Title: Serine/arginine-rich splicing factor RSZ22A (RSZ22A), Arabidopsis thaliana

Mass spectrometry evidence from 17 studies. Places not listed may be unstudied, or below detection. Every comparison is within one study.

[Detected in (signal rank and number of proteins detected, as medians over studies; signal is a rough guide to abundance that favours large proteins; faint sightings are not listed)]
seedling	no. 1600 of 5800 (5 studies, 880 to 2200)
shoot	no. 2000 of 6100 (2 studies, 1900 to 2000)
root	no. 2600 of 7100 (4 studies, 1500 to 3600)
mature pollen	no. 2100 of 3700 (1 study)
cultured cells	no. 2400 of 5100 (2 studies, 2300 to 2600)
seed	no. 3700 of 7800 (1 study)
cell suspension culture	no. 3400 of 4800 (1 study)

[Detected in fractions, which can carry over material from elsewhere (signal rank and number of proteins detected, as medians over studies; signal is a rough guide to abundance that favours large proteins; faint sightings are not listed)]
leaf nuclei, nuclear extract	no. 360 of 1600 (1 study)

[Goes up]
leaves of hydroponically grown Arabidopsis thaliana plants carrying dexamethasone-inducible HvCKX2 (DEX:CKX); cold (5 °C, 7 days) in the dark vs 20 °C at standard light, both with dexamethasone: 12×

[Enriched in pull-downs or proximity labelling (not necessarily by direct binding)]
pull-downs with beads from nucleoplasmic protein extract of Arabidopsis thaliana; AtGRP7 RNA-bait pull-down vs empty beads: 5.8× (n=4)
AtGRP7 RNA-bait pull-downs from nuclear protein extract of Arabidopsis thaliana seedlings vs empty-bead pull-downs from nuclear protein extract of Arabidopsis thaliana seedlings; AtGRP7 RNA bait pull-down vs empty beads: 16× (n=4)
streptavidin pull-downs from 10-day-old Arabidopsis thaliana seedlings; ACINUS-TurboID vs TurboID-YFP control: 9.5× (n=3)
streptavidin pull-downs from 10-day-old Arabidopsis thaliana seedlings; SR45-TurboID vs TurboID-YFP control: 5.2× (n=3)